rplO (50S ribosomal protein L15) in Aggregatibacter aphrophilus

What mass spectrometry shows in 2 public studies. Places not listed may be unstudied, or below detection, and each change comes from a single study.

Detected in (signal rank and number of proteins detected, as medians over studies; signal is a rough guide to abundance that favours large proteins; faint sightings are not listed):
- cultured cells  no. 290 of 1600 (1 study)

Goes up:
- immortalized human gingival keratinocyte HGEK-16 cells | HK83 Δhcp vs wild-type HK83, both with A. actinomycetemcomitans JP2 | 3.4x (n=6)
- immortalized human gingival keratinocyte HGEK-16 cells | HK83 Δtle5 Δglh vs wild-type HK83, both with A. actinomycetemcomitans JP2 | 4x (n=6)